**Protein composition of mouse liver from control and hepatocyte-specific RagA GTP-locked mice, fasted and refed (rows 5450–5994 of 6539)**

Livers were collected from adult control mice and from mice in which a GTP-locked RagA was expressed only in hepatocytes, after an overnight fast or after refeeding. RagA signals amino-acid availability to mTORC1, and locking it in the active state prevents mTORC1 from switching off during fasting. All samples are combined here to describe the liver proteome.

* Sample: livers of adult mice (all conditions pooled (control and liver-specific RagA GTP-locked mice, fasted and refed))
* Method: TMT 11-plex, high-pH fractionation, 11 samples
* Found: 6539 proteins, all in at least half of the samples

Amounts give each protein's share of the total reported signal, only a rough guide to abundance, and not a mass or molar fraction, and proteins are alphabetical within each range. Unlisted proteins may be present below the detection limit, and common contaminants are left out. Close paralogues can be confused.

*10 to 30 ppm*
* 2310061I04Rik
* Abhd10
* Abhd5
* Abi3
* Ablim3
* Acnat2
* Adipor2
* Adprm
* Alox12
* Anapc4
* Angel2
* Angptl4
* Ankrd27
* Ankrd49
* Ankrd52
* Aox2
* Ap1s2
* Ap5z1
* Apbb1ip
* Apol7a
* Arhgap23
* Arhgap24
* Arhgap6
* Arhgef16
* Arl6ip4
* Armcx3
* Atg101
* Atp2c1
* Atp6ap2
* Atp6v0a2
* Atp8a1
* B4galt7
* B4gat1
* Bckdk
* Bet1
* Bfar
* Bmal1
* Bms1
* Brd2
* C1qa
* Cacul1
* Camsap1
* Casd1
* Cav1
* Ccdc88b
* Ccdc97
* Cd2bp2
* Cdadc1
* Cdk17/Cdk16
* Cfp
* Chd1
* Chst13
* Chsy3/Chsy1
* Clcn3
* Cmtm4
* Cobl
* Coch
* Col5a2
* Commd9
* Cox20
* Cox7c
* Crls1
* Cst3
* Cxcl12
* Ddx20
* Depdc7
* Dguok
* Dmap1
* Dmxl2
* Dnajc30
* Dnase2b
* Dnm3
* Dpep1
* Dr1
* Dus2
* E2f4/E2f5
* Edc3
* Efemp1
* Eif1ax
* Elp5
* Ensa
* Eogt
* Eps8
* Ercc2
* Eri3
* Etnk1
* Eva1a
* Evi2b
* Exosc8
* Fam104a
* Fam120c
* Fam76a
* Fbln1
* Fbxl8
* Fcer1g
* Fcn1
* Fgfr4
* Fgr
* Fibp
* Fitm2
* Flcn
* Fntb
* Gab1
* Gabarapl2
* Gde1
* Gga2
* Ggh
* Gimap1
* Glb1l
* Gm11639
* Gna12
* Gnb4
* Gorab
* Gp1bb
* Gpr89
* Grtp1
* Gtf3c5
* Gtpbp6
* Gzma
* Hmg20a
* Hycc2
* Iap
* Ifitm2
* Igf2bp2
* Ighmbp2
* Ighv1-72/Ighv1-62-3
* Ighv8-12
* Igkv12-41
* Igkv19-93
* Igkv4-86
* Il4i1
* Immp1l
* Ints10
* Ints14
* Ints9
* Ipo8
* Iqsec2
* Irs1
* Itgax/Itgad
* Itpr3
* Kank3
* Kat7
* Katna1
* Kbtbd2
* Kiaa0319l
* Kidins220
* Kif16b
* Kit
* Klb
* Lamtor1
* Lipo1
* Llph
* Lpxn
* Lrch4
* Lrmda
* Lrrc8a
* Luc7l
* Lxn
* Ly75
* Lyrm7
* Lzts3
* Mafk/Mafg
* Malt1
* Mapda
* Mapk12
* Mapk8
* Marchf5
* Marf1
* Mcrip2
* Med1
* Med14
* Med17
* Med24
* Mettl16
* Mindy3
* Morc2a
* Mpp7
* Mre11
* Mrpl20
* Mta3
* Mtf2
* Mtg1
* Mtmr3
* Mtres1
* N4bp2
* Naa38
* Nbn
* Nccrp1
* Nckap1l
* Ncoa3
* Ncoa6
* Nes
* Nfkbib
* Nkrf
* Nol7
* Nova2
* Nsd3
* Nt5dc2
* Oas1a
* Onecut2/Onecut1
* Or2ag20
* Ig kappa chain V-III region PC 6684 (P01670)
* P3h1
* Paox
* Parp16
* Patl1
* Patz1
* Pbrm1
* Pbxip1
* Pcmtd2
* Pcnt
* Pdcl
* Pdgfrb
* Pdpr
* Pex2
* Pip4k2a
* Pip4p1
* Pld1
* Plgrkt
* Pnpla2
* Pold3
* Polr1f
* Pop5
* Ppih
* Ppm1l
* Ppm1m/Ppm1h
* Ppp3cb
* Prepl
* Prex1
* Prmt3
* Prorp
* Proser2
* Psmf1
* Pstk
* Ptbp2
* Uncharacterized protein C1orf50 homolog (Q5EBG8)
* Ashwin (Q922M7)
* Rab8b
* Rabac1
* Ramac
* Rbis
* Rbl2
* Rbms1/Rbms3
* Rc3h1
* Reps2
* Rftn1
* Rhbdd1
* Rif1
* Rlim
* Rnaseh2c
* Rnf125
* Rnf128
* Rrp7a
* Rsrc1
* S100a8
* Scarf2
* Sec22a
* Secisbp2l
* Sema6d
* Serinc3
* Serpina7
* Serpinb6b
* Sgcd
* Shkbp1
* Shroom1
* Sipa1l1
* Sirt4
* Slc14a1
* Slc15a4
* Slc16a7
* Slc17a5
* Slc25a35
* Slc30a6
* Slc38a10
* Slx9
* Smg7
* Smg8
* Smtn
* Snx14
* Snx8
* Sowahb
* Sox5
* Sp3
* Spats2
* Specc1l
* Spty2d1
* Srbd1
* Src
* Srxn1
* Stard4
* Stat5a
* Ston2
* Suz12
* Synm
* Synpo
* Tanc2
* Tasp1
* Tax1bp3
* Tbc1d10b
* Tbce
* Tbl1x
* Tdrp
* Tent4b
* Tesk2
* Tex29
* Tmbim1
* Tmem134
* Tmem177
* Tmem201
* Tmem230
* Tmem259
* Tmem63a
* Tnfaip8
* Tp53rkb
* Tpcn1
* Trappc1
* Trim34a
* Trim65
* Trnau1ap
* Tsen2
* Tspan7
* Tspan9
* Ttc17
* Ttc19
* Ttc5
* Txndc9
* Ube2d1
* Ube2j2
* Ube2w
* Ubp1
* Upp1
* Uqcc2
* Urgcp
* Uxs1
* Vkorc1
* Wdr44
* Wdr70
* Wdr73
* Wdr77
* Whamm
* Wipf1
* Wwc1
* Wwp2
* Xpo4
* Xylt2
* Yif1a
* Yod1
* Zcchc2
* Zfand6
* Zfp384
* Zfp91
* Zg16
* Zkscan1
* Zmynd8
* Znf219
* Znf24
* Znf281
* Znf512
* Znf593
* Znf706
* Znf787
* Zscan26

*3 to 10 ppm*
* 1700017B05Rik
* A2m
* Aatf
* Abhd18
* Ablim2
* Adat2
* Ambra1
* Ankib1
* Ap1g2
* Ap5b1
* Arap3
* Arb2a
* Arhgef5
* Atp6ap1
* Bcar3
* Bnip2
* Cadps2
* Camlg
* Ccdc90b
* Ccnh
* Ccnl1
* Cep43
* Cldn1
* Clns1a
* Cnnm3
* Cnpy4
* Colec10
* Colec11
* Crbn
* Ctbp2
* Ctdnep1
* Ctsg
* Ctu1
* Cwc25
* Cyfip2
* Cyp4f16
* Dbn1
* Dcaf10
* Dcaf5
* Ddx10
* Ddx54
* Dffb
* Dnajc9
* Dpagt1
* Dqx1
* Dvl2
* Eaf1
* Ear2
* Egln1
* Enpp6
* Epb41l4b
* Eva1b
* Exog
* Fam177a1
* Fam20c
* Fam234b
* Fkbpl
* Galnt10
* Gemin4
* Gga3
* Gm45808
* Gm7694
* Gng5
* Gpatch8
* Gpihbp1
* Habp2
* Hat1
* Hemk2
* Herc2
* Hps6
* Hsd3b1
* Hyal2
* Igfbp4
* Igha
* Ighv1-74
* Ighv5-6
* Igkv3-7
* Irf2
* Jmjd1c
* Kctd9
* Khdc4
* Kics2
* Lipc
* Lrp4
* Map2
* Map4k5
* Mblac1
* Mcm5
* Med23
* Mier1
* Mif4gd
* Mon1a
* Morf4l2
* Mrm3
* Mtrf1l
* Myl1/Myl3
* Nedd1
* Nfyc
* Nhlrc1
* Nle1
* Nr1h3
* Nr1h4
* Nsun6
* Nudt6
* Nup58
* Ogg1
* Ormdl3
* Ig heavy chain V region 914 (P18527)
* Paf1
* Palm
* Pcid2
* Pdf
* Pdp1
* Phc2
* Podxl
* Polr1b
* Polr2k
* Prex2
* Prrc2b
* Ptpn21
* Pvr
* Rab27a
* Rbm4
* Repin1
* Rfx1
* Rnf141
* Rnf6
* Rpf1
* Rps6ka5
* S100a6
* S1pr1
* Saa1
* Sall1
* Scamp2
* Selenow
* Serp1/Serp2
* Serpina11
* Sesn3
* Slc12a9
* Slc22a27
* Slc31a1
* Slc35e1
* Smarcd1
* Smg6
* Snx21
* Sptbn4
* Srd5a1
* Stard3
* Sugp2
* Sypl
* Szt2
* Tada2b
* Tbc1d8
* Tbrg1
* Tenm3
* Tgfb1i1
* Themis2
* Thy1
* Tmem242
* Tmsb15l
* Trafd1
* Trim24
* Ttc39a
* Ttn
* Tubgcp3
* Txnl4a
* Ube2b
* Ube2f
* Unk
* Usf2
* Uvssa
* Vezt
* Vps13b
* Wac
* Wdfy4
* Wdr3
* Wiz
* Yipf1
* Ythdf1
* Zbtb7a
* Zc3h13
* Znf148
* Znf768